# FRMPD1 FERM and PDZ domain-containing protein 1 in Homo sapiens [Q5SYB0]

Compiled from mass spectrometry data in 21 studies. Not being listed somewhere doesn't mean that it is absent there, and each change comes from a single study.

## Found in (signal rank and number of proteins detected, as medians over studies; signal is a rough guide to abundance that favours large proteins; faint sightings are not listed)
- amniotic fluid — rank 93 of 1800 (1 study)
- decidua — rank 430 of 1900 (1 study)
- blood plasma — rank 330 of 540 (2 studies, 260 to 400)
- breast tumor — rank 1200 of 3100 (2 studies, 170 to 2200)
- esophagus — rank 1400 of 3400 (1 study)
- SEM cells — rank 2500 of 8100 (1 study)
- ovarian tumor — rank 2800 of 8900 (1 study)
- MD55A3 cells — rank 2900 of 7700 (1 study)
- endometrium — rank 2300 of 4000 (1 study)
- pancreatic neuroendocrine neoplasm — rank 3800 of 7000 (1 study)

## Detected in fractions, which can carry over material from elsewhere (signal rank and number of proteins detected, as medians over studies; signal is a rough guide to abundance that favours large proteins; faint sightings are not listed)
- blood plasma, depleted of abundant proteins — rank 190 of 1600 (3 studies, 120 to 260)

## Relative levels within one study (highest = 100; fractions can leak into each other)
- LC4-1 cells 100, TMD5 cells 71, P30-OHKUBO cells 60, KOPN-8 cells 48, down to TANOUE cells 3

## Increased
- human iPSC-derived NGN2-induced glutamatergic neurons | differentiation time point 10 vs time point 1 | 11× (n=2)
- human KOLF2.1J iPSCs differentiated into neurons in culture | day 3 of neuronal differentiation vs undifferentiated iPSCs | 1100× (n=5)
- human KOLF2.1J iPSCs differentiated into neurons in culture | day 7 of neuronal differentiation vs undifferentiated iPSCs | 560× (n=5)
- human KOLF2.1J iPSCs differentiated into neurons in culture | day 10 of neuronal differentiation vs undifferentiated iPSCs | 1400× (n=5)
- human KOLF2.1J iPSCs differentiated into neurons in culture | day 14 of neuronal differentiation vs undifferentiated iPSCs | 1300× (n=5)

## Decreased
- extracellular vesicles isolated from human amniotic fluid | term vs second trimester gestation | 5× (n=6)
- human ReNcell neural stem cells differentiated into neurons | day 3 vs day 0 of neuronal induction, 2D culture | 1.8× (n=2)
- human ReNcell neural stem cells differentiated into neurons | day 8 vs day 0 of neuronal induction, 2D culture | 2.1× (n=2)
- human ReNcell neural stem cells differentiated into neurons | day 18 vs day 0 of neuronal induction, 2D culture | 1.8× (n=2)
- human ReNcell neural stem cells differentiated into neurons | day 8 vs day 0 of neuronal induction, 3D culture | 2.1× (n=2)
- human ReNcell neural stem cells differentiated into neurons | day 18 vs day 0 of neuronal induction, 3D culture | 2.5× (n=2)
- human naive pluripotent stem cells differentiated in 2D culture toward trophectoderm | 2% DMSO vs N2B27 medium without DMSO | 1.6×